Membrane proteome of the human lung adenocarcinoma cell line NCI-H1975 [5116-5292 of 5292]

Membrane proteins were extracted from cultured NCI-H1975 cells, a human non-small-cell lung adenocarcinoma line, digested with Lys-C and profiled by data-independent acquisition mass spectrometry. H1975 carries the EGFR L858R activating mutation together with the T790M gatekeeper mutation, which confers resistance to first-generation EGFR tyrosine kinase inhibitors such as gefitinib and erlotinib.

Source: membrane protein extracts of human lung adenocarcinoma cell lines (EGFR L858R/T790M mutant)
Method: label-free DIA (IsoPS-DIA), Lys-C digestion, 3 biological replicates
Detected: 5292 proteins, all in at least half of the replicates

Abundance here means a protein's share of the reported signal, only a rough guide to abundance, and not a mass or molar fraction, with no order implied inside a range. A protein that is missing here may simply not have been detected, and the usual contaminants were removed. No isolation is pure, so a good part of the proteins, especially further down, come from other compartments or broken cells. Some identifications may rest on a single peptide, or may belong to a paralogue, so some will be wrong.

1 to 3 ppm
gene	accession	annotated_in
ACSF2	Q96CM8	mitochondrion
ACTL6A	O96019	nucleus
ADCY6	O43306	cell membrane and cell projection
AMMECR1	Q9Y4X0	nucleus
ANKRD27	Q96NW4	early endosome and late endosome
ANO1	Q5XXA6	apical cell membrane and presynapse
ANTXR1	Q9H6X2	cell membrane and cell projection
AP4M1	O00189	Golgi and early endosome
APPL1	Q9UKG1	early endosome membrane and nucleus
ARMCX2	Q7L311	mitochondrion
ATP6V1F	Q16864	cytoplasmic vesicle and secretory vesicle
B3GLCT	Q6Y288	endoplasmic reticulum
BABAM2	Q9NXR7	cytoplasm and nucleus
CABLES2	Q9BTV7	
CADM1	Q9BY67	cell membrane and synapse
CALB2	P22676	synapse and cell projection
CAMSAP2	Q08AD1	cytoplasm and cytoskeleton
CCDC50	Q8IVM0	cytoplasm
CDH11	P55287	cell membrane
CDK5RAP2	Q96SN8	cytoplasm and cytoskeleton
CFI	P05156	secreted and extracellular space
CHCHD4	Q8N4Q1	mitochondrion
CHST3	Q7LGC8	Golgi
CLIC2	O15247	cytoplasm and membrane
CNPY2	Q9Y2B0	endoplasmic reticulum
COL12A1	Q99715	secreted and extracellular space
COL5A1	P20908	secreted and extracellular space
COL8A1	P27658	secreted and extracellular space
COX10	Q12887	mitochondrion
CPSF4	O95639	nucleus
CPT1C	Q8TCG5	cell projection and dendrite
CYLD	Q9NQC7	cytoplasm and perinuclear region
DAZAP1	Q96EP5	cytoplasm and nucleus
DMAC1	Q96GE9	mitochondrion
DYRK1A	Q13627	nucleus
EFNB2	P52799	cell membrane and cell junction
FAM219A	Q8IW50	
FAM234B	A2RU67	membrane and Golgi
FBXO30	Q8TB52	
FGD1	P98174	cytoplasm and cell projection
FMNL1	O95466	cytoplasm and cell membrane
FOXP4	Q8IVH2	nucleus
FOXRED2	Q8IWF2	endoplasmic reticulum
GALNT18	Q6P9A2	Golgi
GDPD5	Q8WTR4	endomembrane system and cytoplasm
HPSE	Q9Y251	lysosome and secreted
ICA1	Q05084	cytoplasm and cytosol
IFNGR2	P38484	cell membrane and cytoplasmic vesicle membrane
IGSF9	Q9P2J2	cell membrane and synapse
IL17RA	Q96F46	cell membrane and secreted
IRF6	O14896	nucleus and cytoplasm
ITGB8	P26012	cell membrane
KLHL7	Q8IXQ5	nucleus and cytoplasm
KLK2	P20151	
LIFR	P42702	cell membrane and secreted
LMBRD1	Q9NUN5	endoplasmic reticulum and lysosome
LONP2	Q86WA8	peroxisome
MACROH2A2	Q9P0M6	nucleus and chromosome
MARCHF8	Q5T0T0	Golgi and endoplasmic reticulum
METTL9	Q9H1A3	endoplasmic reticulum and mitochondrion
MPC1	Q9Y5U8	mitochondrion
MR1	Q95460	cell membrane and endoplasmic reticulum
MRC2	Q9UBG0	membrane
MRPL30	Q8TCC3	mitochondrion
MRPL58	Q14197	mitochondrion
MRPS24	Q96EL2	mitochondrion
MTFP1	Q9UDX5	mitochondrion
MUC5B	Q9HC84	secreted
MX2	P20592	cytoplasm and nucleus
MYORG	Q6NSJ0	nucleus and endoplasmic reticulum
NCR3LG1	Q68D85	cell membrane
NDUFB1	O75438	mitochondrion
NECTIN3	Q9NQS3	cell membrane and postsynaptic cell membrane
NEO1	Q92859	cell membrane
NFU1	Q9UMS0	mitochondrion and cytoplasm
NOL8	Q76FK4	nucleus and nucleolus
OLR1	P78380	cell membrane and membrane raft
OXNAD1	Q96HP4	
PAK3/PAK1	O75914	cytoplasm
PDSS2	Q86YH6	mitochondrion
PECR	Q9BY49	peroxisome
PET117	Q6UWS5	mitochondrion
PEX2	P28328	peroxisome
PIGX	Q8TBF5	endoplasmic reticulum
PIN4	Q9Y237	nucleus and nucleolus
PLCH1	Q4KWH8	cytoplasm and membrane
PLEKHO2	Q8TD55	
PNPLA4	P41247	mitochondrion
PNPLA8	Q9NP80	endoplasmic reticulum and mitochondrion
POGLUT2	Q6UW63	endoplasmic reticulum
POLR3C	Q9BUI4	nucleus
PPIL3	Q9H2H8	
PRKRA	O75569	cytoplasm and perinuclear region
PTPRM	P28827	cell membrane
RAP1GAP	P47736	Golgi
RNF170	Q96K19	endoplasmic reticulum
RPAP3	Q9H6T3	
SACS	Q9NZJ4	cytoplasm
SASS6	Q6UVJ0	cytoplasm and cytoskeleton
SCEL	O95171	cytoplasm and membrane
SELENOH	Q8IZQ5	
SESTD1	Q86VW0	
SETD1A	O15047	nucleus and chromosome
SGCE	O43556	cell membrane and sarcolemma
SIPA1	Q96FS4	nucleus and cytoplasm
SLC16A6	O15403	basolateral cell membrane
SLC25A29	Q8N8R3	mitochondrion
SLC39A8	Q9C0K1	cell membrane and lysosome
SLC8A1	P32418	cell membrane
SMIM11	P58511	membrane
SMPD1	P17405	lysosome and lipid droplet
SPAST	Q9UBP0	membrane and endoplasmic reticulum
SPPL3	Q8TCT6	endoplasmic reticulum and Golgi
ST6GAL2	Q96JF0	Golgi
STX1A	Q16623	cytoplasmic vesicle and secretory vesicle
SYK	P43405	cell membrane and cytoplasm
TAPBPL	Q9BX59	cell membrane and endoplasmic reticulum
TCTN3	Q6NUS6	membrane
TLR6	Q9Y2C9	cell membrane and cytoplasmic vesicle
TMA16	Q96EY4	nucleus
TMEM104	Q8NE00	membrane
TMEM14DP/TMEM14B	A8MWL7	membrane
TMEM184B	Q9Y519	membrane
TMEM263	Q8WUH6	membrane
TNS1	Q9HBL0	cell surface and cell junction
TRAPPC14	Q8WVR3	cytoplasm and cytoskeleton
TRUB2	O95900	mitochondrion
VMA22	Q96NT0	endosome and lysosome
VPS13D	Q5THJ4	
WASF1	Q92558	cytoplasm and cytoskeleton
WWP2	O00308	nucleus

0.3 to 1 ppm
gene_name	accession	annotated_in
ADAT1	Q9BUB4	
AMOTL2	Q9Y2J4	recycling endosome and cytoplasm
ANGEL1	Q9UNK9	
BTN3A2	P78410	cell membrane
CBL	P22681	cytoplasm and cell membrane
CBR4	Q8N4T8	mitochondrion
DIP2C	Q9Y2E4	
FCGBP	Q9Y6R7	secreted
GALNT16	Q8N428	Golgi
HMBS	P08397	cytoplasm and cytosol
HTRA1	Q92743	cell membrane and secreted
ITGAX	P20702	membrane
JTB	O76095	membrane and mitochondrion
KCNMA1	Q12791	cell membrane
MCOLN3	Q8TDD5	cell membrane and early endosome membrane
MEF2A/MEF2C/MEF2D	Q02078	nucleus
NAGLU	P54802	lysosome
NAT1	P18440	cytoplasm
NPNT	Q6UXI9	secreted and extracellular space
ORC6	Q9Y5N6	nucleus
PARVB	Q9HBI1	cell junction and focal adhesion
PITPNA	Q00169	cytoplasm and nucleus
PLPBP	O94903	
POFUT2	Q9Y2G5	endoplasmic reticulum and Golgi
PSMG2	Q969U7	nucleus
PTGIS	Q16647	endoplasmic reticulum
RAB3B	P20337	cell membrane and Golgi
RAD17	O75943	nucleus and chromosome
SH3PXD2B	A1X283	cytoplasm and cell projection
SLC35G2	Q8TBE7	cell membrane and cytoplasmic vesicle
SLC36A1	Q7Z2H8	cell membrane and apical cell membrane
SMPDL3A	Q92484	secreted
SNX11	Q9Y5W9	cell membrane and endosome
SPRY4	Q9C004	cytoplasm and cell projection
STOML1	Q9UBI4	membrane and late endosome membrane
STX19	Q8N4C7	cell membrane and cytoplasm
TDP1	Q9NUW8	nucleus and cytoplasm
TMBIM1	Q969X1	membrane and lysosome
TMED3	Q9Y3Q3	endoplasmic reticulum and Golgi
TPT1	P13693	cytoplasm
TVP23B	Q9NYZ1	membrane
UBL4A	P11441	cytoplasm and cytosol
UQCR11	O14957	mitochondrion

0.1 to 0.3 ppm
symbol	protein_id	annotated_in
ADPRS	Q9NX46	nucleus and cytoplasm
NEMP1	O14524	nucleus
TIMM17A	Q99595	mitochondrion